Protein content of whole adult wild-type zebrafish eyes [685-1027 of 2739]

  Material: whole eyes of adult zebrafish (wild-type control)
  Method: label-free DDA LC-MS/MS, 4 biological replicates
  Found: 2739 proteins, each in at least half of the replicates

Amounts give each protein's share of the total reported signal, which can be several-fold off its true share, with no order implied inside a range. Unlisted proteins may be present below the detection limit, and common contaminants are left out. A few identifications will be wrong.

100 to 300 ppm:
gene	protein name
aldoab	Fructose-bisphosphate aldolase
alpl	Alkaline phosphatase
atp1b4	Sodium/potassium-transporting ATPase subunit beta
atp6v0e1	ATPase H+ transporting V0 subunit e1
c1qbp	Complement component 1 Q subcomponent-binding protein, mitochondrial
dnajc5aa	DnaJ (Hsp40) homolog, subfamily C, member 5aa
dpp3	Dipeptidyl peptidase 3
etfb	Electron transfer flavoprotein subunit beta
hmgb1b	High mobility group box 1b
hmgn3	High mobility group nucleosome-binding domain-containing protein 3
hsc70	Heat shock cognate 70
jupa	Junction plakoglobin
kif5ba	Kinesin-like protein
LOC100151335	PI-PLC X domain-containing protein 1
msnb	Moesin b
myh11a	Myosin, heavy chain 11a, smooth muscle
ndufa2	NADH dehydrogenase [ubiquinone] 1 alpha subcomplex subunit 2
nutf2	Novel protein similar to vertebrate nuclear transport factor 2 (NUTF2)
ogdha	Oxoglutarate (alpha-ketoglutarate) dehydrogenase a (lipoamide)
pa2g4b	Proliferation-associated 2G4, b
pcca	Propanoyl-CoA:carbon dioxide ligase subunit alpha
pfkpa	ATP-dependent 6-phosphofructokinase
pgam2	Phosphoglycerate mutase
plg	Plasminogen
ppp2cb	Serine/threonine-protein phosphatase
psmc6	26S protease regulatory subunit S10B
rab1ba	ZRAB1B, member RAS oncogene family a
rab5aa	RAB5A, member RAS oncogene family
reps1	RALBP1-associated Eps domain-containing 1
rplp1	Ribosomal protein, large, P1
rps21	Small ribosomal subunit protein eS21
rps25	Small ribosomal subunit protein eS25
sar1b	SAR1a gene homolog 2 (S. cerevisiae)
si:ch211-105c13.3	Si:ch211-105c13.3
si:ch73-167i17.6	
si:rp71-17i16.4	Uncharacterized protein
slc6a1b	Transporter
snx1a	Sorting nexin-1
tubb6	Tubulin beta chain
vapb	VAMP (vesicle-associated membrane protein)-associated protein B and C
vill	Villin-like

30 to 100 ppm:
gene	protein
A0A0G2L559	Dynamin-type G domain-containing protein
acat2	Acetyl-CoA acetyltransferase 2
acss2	Acyl-CoA synthetase short chain family member 2
actn3b	Actinin alpha 3b
add1	adducin 1 (Alpha)
add3a	Adducin 3 (gamma) a
agla	4-alpha-glucanotransferase
ahcyl2b	Adenosylhomocysteinase-like 2b
ahsg1	Alpha-2-HS-glycoprotein 1
aifm1	Apoptosis-inducing factor mitochondrion-associated 1
akr1b1.2	Aldo-keto reductase family 1, member B1 (aldose reductase), tandem duplicate 2
alcama	CD166 antigen homolog A
aldh1a2	Aldehyde dehydrogenase 1 family, member A2
aldh2.1	Aldehyde dehydrogenase 2 family member, tandem duplicate 1
aldob	Fructose-bisphosphate aldolase B
amph	Amphiphysin
anxa11a	Annexin
anxa1b	Annexin
ap1b1	AP complex subunit beta
apex1	DNA repair nuclease APEX1
apoeb	Apolipoprotein Eb
aqp3a	Aquaglyceroporin-3
arf2a	ADP-ribosylation factor 2
arhgap1	Rho GTPase-activating protein 1
arhgdig	Rho GDP dissociation inhibitor (GDI) gamma
arl3l2	ADP ribosylation factor-like GTPase 3, like 2
arpc3	Actin-related protein 2/3 complex subunit 3
asl	Argininosuccinate lyase
atic	5-aminoimidazole-4-carboxamide ribonucleotide formyltransferase
atp1b2a	Sodium/potassium-transporting ATPase subunit beta
atp1b3a	Sodium/potassium-transporting ATPase subunit beta
atp2b4	Calcium-transporting ATPase
atp5if1b	ATPase inhibitor B, mitochondrial
atp6v1d	V-type proton ATPase subunit D
atp6v1f	V-type proton ATPase subunit F
banf1	Barrier-to-autointegration factor
bcap31	Endoplasmic reticulum transmembrane protein
bin1a	Bridging integrator 1a
bsg	Basigin
btf3	Transcription factor BTF3
btf3l4	Transcription factor BTF3
c5	Complement component 5
cadm1b	Cell adhesion molecule 1b
cadm3	Cell adhesion molecule 3
calr3b	Calreticulin
capn1a	Calpain 1, (mu/I) large subunit a
capns1a	Calpain, small subunit 1 a
capzb	F-actin-capping protein subunit beta
cavin1b	Caveolae-associated protein 1b
cbr1	Carbonyl reductase 1
cbx1a	Cbx1a protein
cd63	Tetraspanin
cd81a	Tetraspanin
cetp	Cholesteryl ester transfer protein
cfb	Complement factor B
cfh	Complement factor H
CH211-31O18.2-001	Novel protein
ckba	Creatine kinase
clic4	Chloride intracellular channel 4
cnga1b	Cyclic nucleotide-gated channel subunit alpha 1b
cnn3a	Calponin
cox7a2l	Cytochrome c oxidase subunit 7A2-like, mitochondrial
cplx2	Complexin 2
cryba1l1	Crystallin, beta A1,-like 1
cse1l	Exportin-2
csnk2a1	Casein kinase 2 alpha 1
cst3	Cystatin C (amyloid angiopathy and cerebral hemorrhage)
dbn1	Drebrin 1
dbnlb	Drebrin-like b
dbt	Dihydrolipoamide acetyltransferase component of pyruvate dehydrogenase complex
dctn1a	Dynactin subunit 1
ddt	D-dopachrome tautomerase
ddx39ab	RNA helicase
dhrs13l1	Dehydrogenase/reductase (SDR family) member 13-like 1
DKEY-238C7.11	Novel protein similar to vertebrate ADP-ribosylation factor 4 (ARF4) (Zgc:77650)
dnaja2a	DnaJ (Hsp40) homolog, subfamily A, member 2
dnaja2b	DnaJ heat shock protein family (Hsp40) member A2b
dnm2a	Dynamin GTPase
dpysl5b	Dihydropyrimidinase-like 5b
eci1	Enoyl-CoA delta isomerase 1
eif2s3	Eukaryotic translation initiation factor 2 subunit 3
eif3a	Eukaryotic translation initiation factor 3 subunit A
eif3l	Eukaryotic translation initiation factor 3 subunit L
eif4h	Eukaryotic translation initiation factor 4H
elmo1	Engulfment and Cell motility 1 (Ced-12 homolog, C. elegans)
elob	Elongin B
ephx2	Epoxide hydrolase 2, cytoplasmic
eppk1	Epiplakin 1
eprs1	Glutamyl-tRNA synthetase
erlin2	Erlin-2
esd	S-formylglutathione hydrolase
farsb	Phenylalanyl-tRNA synthetase beta subunit
fasn	3-hydroxyacyl-[acyl-carrier-protein] dehydratase
fbp1a	Fructose-bisphosphatase
fbxo2	F-box only protein 2
fdxr	NADPH:adrenodoxin oxidoreductase, mitochondrial
fkbp2	Peptidylprolyl isomerase
fkbp3	Peptidylprolyl isomerase
fkbp4	Peptidylprolyl isomerase
fth1a	Ferritin
fus	FUS RNA-binding protein
g3bp1	GTPase-activating protein (SH3 domain)-binding protein 1
glod4	Glyoxalase domain-containing protein 4
glsa	Glutaminase
gnao1b	Guanine nucleotide-binding protein (G protein), alpha-activating activity polypeptide O, b
gnb1	Guanine nucleotide-binding protein G(I)/G(S)/G(T) subunit beta-1
gng13b	Guanine nucleotide-binding protein subunit gamma
gphnb	Domain E
gpm6ab	Glycoprotein M6Ab
gpr37l1b	G protein-coupled receptor 37-like 1b
gpx9	Glutathione peroxidase
grpel1	GrpE protein homolog
gss	Glutathione synthetase
gsto1	Glutathione-dependent dehydroascorbate reductase
gsto2	Glutathione-dependent dehydroascorbate reductase
guk1a	Guanylate kinase
h1-0	H1.0 linker histone
h2az2b	Histone H2A
hadhb	Hydroxyacyl-CoA dehydrogenase trifunctional multienzyme complex subunit beta
hdlbpa	High density lipoprotein-binding protein a
hmgb3b	High mobility group box 3b
hnrnpa1a	Heterogeneous nuclear ribonucleoprotein A1a
hnrnpl	Heterogeneous nuclear ribonucleoprotein L
hnrnpl2	Heterogeneous nuclear ribonucleoprotein L2
hnrnpm	Heterogeneous nuclear ribonucleoprotein M
hnrnpul1l	Heterogeneous nuclear ribonucleoprotein U-like 1 like
hprt1	Hypoxanthine phosphoribosyltransferase
hspa4l	Heat shock protein 4-like
impa1	Inositol-1-monophosphatase
impdh1a	Inosine-5-monophosphate dehydrogenase
inpp5ka	Inositol-polyphosphate 5-phosphatase
iqgap1	IQ motif-containing GTPase-activating protein 1
itgb4	Integrin beta
ivd	Butyryl-CoA dehydrogenase
kars1	Lysine--tRNA ligase
kcnb2	Potassium voltage-gated channel, Shab-related subfamily, member 2
khdrbs1b	KH domain-containing, RNA-binding, signal transduction-associated 1b
khsrp	KH-type-splicing regulatory protein
kpnb3	Karyopherin (importin) beta 3
kras	V-Ki-ras2 Kirsten rat sarcoma viral oncogene homolog
lama4	Laminin, alpha 4
lin7a	Protein lin-7 homolog
lmna	Lamin A
LOC557217	6.8 kDa mitochondrial proteolipid-like
lrpprc	Leucine-rich pentatricopeptide repeat-containing
lygl1	Lysozyme g
macroh2a2	Core histone macro-H2A
map1b	Microtubule-associated protein 1B
mapk1	Mitogen-activated protein kinase
mars1	Methionine--tRNA ligase, cytoplasmic
mat2aa	S-adenosylmethionine synthase
matn4	Matrilin 4
mut	Methylmalonyl-CoA isomerase
mvp	Major vault protein
myh7	Myosin heavy chain 7
myhc4	Myosin heavy chain 4
myhz2	Myosin, heavy polypeptide 2, fast muscle-specific
nars1	Asparagine--tRNA ligase
naxe	NAD(P)H-hydrate epimerase
ncaldb	Neurocalcin-delta B
ncam1b	Neural cell adhesion molecule 1b
ncam3	Neural cell adhesion molecule 3
nccrp1	F-box only protein 50
ndufa5	Complex I subunit B13
ndufa6	NADH dehydrogenase [ubiquinone] 1 alpha subcomplex subunit 6
ndufab1b	Acyl carrier protein
ndufb3	Complex I-B12
ndufb4	Complex I-B15
ndufb5	Complex I-SGDH
ndufb6	Complex I-B17
ndufc2	NADH dehydrogenase [ubiquinone] 1 subunit C2
ndufs2	Complex I-49kD
ndufs4	NADH dehydrogenase [ubiquinone] iron-sulfur protein 4, mitochondrial
ndufs6	NADH dehydrogenase [ubiquinone] iron-sulfur protein 6, mitochondrial
nipsnap2	Protein NipSnap homolog 2
npepl1	Aminopeptidase-like 1
nqo1	NAD(P)H dehydrogenase, quinone 1
nrd1a	Nardilysin a (N-arginine dibasic convertase)
nsfl1c	NSFL1 cofactor p47
nudt9	Nudix (nucleoside diphosphate-linked moiety X)-type motif 9
ola1	Obg-like ATPase 1
ompa	Olfactory marker protein a
opa1	Dynamin-like GTPase OPA1, mitochondrial
pa2g4a	Novel protein similar to human proliferation-associated 2G4 protein (PA2G4)
pak2a	Non-specific serine/threonine protein kinase
pcmt	Protein-L-isoaspartate(D-aspartate) O-methyltransferase
pdia4	Protein disulfide-isomerase A4
pdia7	Protein disulfide-isomerase
phb2a	Prohibitin
phgdh	D-3-phosphoglycerate dehydrogenase
pin1	Peptidyl-prolyl cis-trans isomerase
pip4k2aa	Phosphatidylinositol-5-phosphate 4-kinase, type II, alpha a
ppa2	Inorganic diphosphatase
ppp1r7	Protein phosphatase 1 regulatory subunit 7
ppp2r1bb	Protein phosphatase 2 (Formerly 2A), regulatory subunit A, beta isoform
ppp2r5d	Protein phosphatase 2, regulatory subunit B, delta
ppp3cca	Serine/threonine-protein phosphatase
prdx1	Peroxiredoxin-1
prelp	Proline/arginine-rich end leucine-rich repeat protein
prkcaa	Protein kinase C
psat1	Phosphoserine aminotransferase
psma3	Proteasome subunit alpha type
psma4	Proteasome subunit alpha type
psma6b	Proteasome subunit alpha type
psmb4	Proteasome subunit beta
psmc4	26S proteasome AAA-ATPase subunit RPT3
psmc5	Proteasome (Prosome, macropain) 26S subunit, ATPase, 5
psmd13	26S proteasome non-ATPase regulatory subunit 13
psme1	Proteasome activator subunit 1
psme2	Proteasome activator subunit 2
ptges3b	Prostaglandin E synthase 3b (cytosolic)
ptmaa	Prothymosin alpha-A
pvalb1	Parvalbumin 1
pvalb6	Parvalbumin 6
pvalb7	Parvalbumin-7
pygb	Alpha-1,4 glucan phosphorylase
rab10	RAB10, member RAS oncogene family
rab14	Ras-related protein Rab-14
rab27b	Small monomeric GTPase
rab3ab	RAB3A, member RAS oncogene family, b
rap1gds1	Uncharacterized protein
rbp4	Retinol binding protein
reep5	Receptor expression-enhancing protein 5
rgrb	Retinal G protein-coupled receptor b
rpl13	Large ribosomal subunit protein eL13
rpl19	Large ribosomal subunit protein eL19
rpl24	60S ribosomal protein L24
rpl8	Large ribosomal subunit protein uL2
rpn1	Dolichyl-diphosphooligosaccharide--protein glycosyltransferase subunit 1
rps13	40S ribosomal protein S13
rps16	Ribosomal protein S16
rps18	Small ribosomal subunit protein uS13
rps24	40S ribosomal protein S24
rps3	DNA-(apurinic or apyrimidinic site) lyase
rps6	40S ribosomal protein S6
rps8b	40S ribosomal protein S8
sars1	Serine--tRNA ligase, cytoplasmic
scp2b	Sterol carrier protein 2b
sec13	GATOR complex protein SEC13
selenbp1	Methanethiol oxidase
serbp1a	SERPINE1 mRNA binding protein 1
serpinc1	Antithrombin-III
serpinf2b	Serpin peptidase inhibitor, clade F (alpha-2 antiplasmin, pigment epithelium-derived factor), member 2b
setb	SET nuclear proto-oncogene b
sf3a1	Novel protein similar to human splicing factor 3a, subunit 1, 120kD (SF3A1)
sfxn3	Sidoreflexin
sh3bgrl	SH3 domain-binding glutamic acid-rich-like protein
sh3gl2b	SH3 domain-containing GRB2-like 2b, endophilin A1
shbg	Sex hormone-binding globulin
si:ch211-251b21.1	Glutamate receptor
si:ch211-285j22.3	
si:ch73-366l1.5	FILIA-N KH-like domain-containing protein
si:ch73-368j24.12	Histone H1
si:dkey-108k21.21	Si:dkey-108k21.21
si:dkey-238c7.16	Novel protein
si:rp71-15k1.1	Si:rp71-15k1.1
si:rp71-45k5.4	Proteasome subunit alpha type
skp1	S-phase kinase-associated protein 1
slc25a12	Solute carrier family 25 member 12
slc25a3b	Solute carrier family 25 member 3b
slc2a1b	Solute carrier family 2 member 1b
slc6a1a	Transporter
smyhc3	Slow myosin heavy chain 3
sri	Sorcin
srl	Sarcalumenin
srp54	Signal recognition particle subunit SRP54
srsf1a	Splicing factor, arginine/serine-rich 1
srsf5a	Serine and arginine-rich-splicing factor 5a
stom	Stomatin
stx3a	Syntaxin-3
sult1st1	Sulfotransferase
sumo3b	Small ubiquitin-related modifier
sv2ba	Synaptic vesicle glycoprotein 2Ba
syn2b	Synapsin IIb
synj1	Phosphoinositide 5-phosphatase
sypa	Synaptophysin a
tbca	Tubulin-specific chaperone A
tecrb	Very-long-chain enoyl-CoA reductase
tmed10	Transmembrane p24-trafficking protein 10
tnn	Tenascin N
tnnt3b	Troponin T type 3b (skeletal, fast)
tomm70a	Translocase of outer mitochondrial membrane 70 homolog A (S. cerevisiae)
tpd52l2b	Tpd52-like 2b
tppp2	Tubulin polymerization-promoting protein family member 2
tuba5	Tubulin alpha chain
tubb2	Tubulin beta chain
tufm	Elongation factor Tu
twf1b	Twf1b protein
txndc12	Thioredoxin domain-containing protein 12
txndc5	Thioredoxin domain-containing 5
ube2l3b	Ubiquitin-conjugating enzyme E2L 3b
uchl3	Ubiquitin carboxyl-terminal hydrolase
uchl5	Ubiquitin carboxyl-terminal hydrolase
ufm1	Ubiquitin-fold modifier 1
unc119b	Protein unc-119 homolog A
vamp1	VAMP/synaptobrevin
wu:fb95e10	DUF4596 domain-containing protein
wu:fk56e01	RD3 domain-containing protein
yars1	Tyrosine--tRNA ligase
zgc:110843	Uncharacterized protein LOC541492
zgc:162544	Sulfurtransferase
zgc:85789	Ester hydrolase C11orf54 homolog